# Rattus norvegicus Ppp1r21 Protein phosphatase 1 regulatory subunit 21

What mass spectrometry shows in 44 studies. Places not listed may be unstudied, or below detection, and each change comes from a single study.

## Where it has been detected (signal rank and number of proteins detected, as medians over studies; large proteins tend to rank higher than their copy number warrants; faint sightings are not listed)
  neurointermediate lobe of pituitary  no. 1200 of 7400 (2 studies, 990 to 1400)
  frontal cortex  no. 1100 of 5800 (2 studies, 1100 to 1200)
  medial prefrontal cortex  no. 1200 of 4500 (1 study)
  INS-1E cells  no. 1700 of 6300 (2 studies, 1600 to 1900)
  cortical neurons  no. 1300 of 3300 (2 studies, 1200 to 1400)
  INS-1 cells  no. 1700 of 5000 (1 study)
  hippocampus  no. 1700 of 4400 (9 studies, middle half 1400 to 1900)
  NR8383 cells  no. 2000 of 6000 (1 study)
  medial amygdala  no. 1800 of 4500 (1 study)
  cerebellum molecular layer  no. 2000 of 5100 (1 study)
  kidney  no. 2400 of 7600 (2 studies, 2300 to 2600)
  cultured neuronal cells  no. 2400 of 6300 (1 study)
  cerebellar white matter  no. 2200 of 4900 (1 study)
  neocortex  no. 1800 of 3300 (1 study)
  nucleus accumbens  no. 2400 of 5900 (2 studies, 1700 to 3100)
  brain  no. 2000 of 3900 (3 studies, 1700 to 3400)
  oligodendrocyte precursor cells  no. 1900 of 3400 (1 study)
  cerebral cortex  no. 2000 of 3900 (1 study)
  liver  no. 2400 of 4100 (5 studies, 890 to 3200)
  spinal cord  no. 3100 of 6700 (2 studies, 2500 to 3700)
  PC12 cells  no. 2400 of 3700 (2 studies, 2300 to 2500)
  heart  no. 3300 of 6500 (2 studies, 3200 to 3400)
  prostate  no. 2700 of 3900 (1 study)
  kidney tubules  no. 3400 of 5900 (1 study)
  right atrium  no. 3400 of 5700 (1 study)
  left atrium  no. 3400 of 5600 (1 study)
  right ventricle  no. 3400 of 5300 (1 study)
  glomerulus  no. 3700 of 6200 (1 study)
  heart primordium  no. 4100 of 7200 (1 study)
  left ventricle  no. 3700 of 5400 (1 study)
  bone marrow mesenchymal stromal cells  no. 4700 of 7300 (1 study)
  primitive heart tube  no. 4800 of 7100 (1 study)

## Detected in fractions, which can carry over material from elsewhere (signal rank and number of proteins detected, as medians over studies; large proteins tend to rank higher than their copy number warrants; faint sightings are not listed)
  INS-1E cells, cytoplasm  no. 900 of 6800 (1 study)
  frontal cortex, synaptosomes  no. 930 of 6700 (1 study)

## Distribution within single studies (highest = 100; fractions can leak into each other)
  fractions of INS-1E cells: cytoplasm 100, whole 29, membranes 5, nucleus 3

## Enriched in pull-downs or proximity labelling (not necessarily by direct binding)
  anti-AKAP2 immunoprecipitations from primary rat cardiac fibroblasts; AKAP2 immunoprecipitation vs control IgG: quantified only in AKAP2 IP (n=3)

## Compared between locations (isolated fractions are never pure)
  Rattus norvegicus INS-1E cells; cytoplasm vs total lysate: 2.4-fold higher (n=3)
  Rattus norvegicus INS-1E cells; membrane fraction vs total lysate: 7.7-fold lower (n=3)
  Rattus norvegicus INS-1E cells; nucleus vs total lysate: 11-fold lower (n=3)